**Gallus gallus NDUFC2 NADH dehydrogenase [ubiquinone] 1 subunit C2 [A0A1D5NUY6]**

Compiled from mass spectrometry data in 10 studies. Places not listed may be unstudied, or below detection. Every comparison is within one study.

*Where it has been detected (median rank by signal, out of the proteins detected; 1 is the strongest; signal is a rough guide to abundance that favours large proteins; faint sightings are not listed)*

- liver | #290 of 3300 (2 studies, 230 to 350)
- brain | #430 of 6300 (1 study)
- midbrain | #610 of 5800 (1 study)
- breast muscle | #190 of 400 (1 study)
- chondrogenic micromass culture | #860 of 5900 (1 study)
- skeletal muscle | #690 of 1000 (1 study)
- DT40 cells | #2700 of 5100 (2 studies)

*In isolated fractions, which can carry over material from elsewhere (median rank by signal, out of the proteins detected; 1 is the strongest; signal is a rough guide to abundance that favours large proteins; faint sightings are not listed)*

- pectoralis major muscle, sarcoplasmic reticulum | #320 of 1700 (1 study)

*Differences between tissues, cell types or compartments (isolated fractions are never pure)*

- Gallus gallus embryo cells | migrasomes (trypsin) vs cell body | 2.5-fold higher (n=2)